## Armadillo-like helical domain-containing protein 4 (Armh4) in Mus musculus [Q8BT18]

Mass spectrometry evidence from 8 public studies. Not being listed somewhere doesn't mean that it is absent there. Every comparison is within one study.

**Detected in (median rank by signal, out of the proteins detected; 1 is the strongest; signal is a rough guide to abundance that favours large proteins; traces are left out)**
- cerebrospinal fluid: rank 500 of 1800 (5 studies, 260 to 590)
- Purkinje cells: rank 1700 of 2600 (1 study)
- brain: rank 6900 of 11000 (1 study)

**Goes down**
- YFP-high sorted Purkinje neurons of mice; Mfn2 knockout vs control, at 8 weeks: 2.4x (n=3)

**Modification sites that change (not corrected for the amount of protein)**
- S507 O-GalNAc glycosylation (Q8BT18): submandibular gland of six-month-old male mice; Galnt3 knockout vs wild type: 1.4x higher (n=2)